## SAUSA300_1460 Peptidase, M20/M25/M40 family in Staphylococcus aureus

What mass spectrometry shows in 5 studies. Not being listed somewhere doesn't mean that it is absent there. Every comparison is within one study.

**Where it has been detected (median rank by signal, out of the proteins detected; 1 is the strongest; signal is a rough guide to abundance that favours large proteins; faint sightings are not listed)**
cultured cells; rank 480 of 1500 (5 studies, 380 to 570)

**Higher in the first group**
6 h vs 3 h of growth — cells of Staphylococcus aureus USA300 LAC grown in TSB — 1.8-fold (n=4)
16 h vs 3 h of growth — cells of Staphylococcus aureus USA300 LAC grown in TSB — 2.4-fold (n=4)
6 h vs 3 h of growth — secreted proteins from Staphylococcus aureus USA300 LAC cultures grown in TSB — 1.8-fold (n=4)
16 h vs 3 h of growth — secreted proteins from Staphylococcus aureus USA300 LAC cultures grown in TSB — 2.5-fold (n=4)

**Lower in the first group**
500 µM 2,2-dipyridyl (6 h) vs untreated — Staphylococcus aureus USA300 LAC wild-type cells grown in TSB — 1.5-fold (n=3)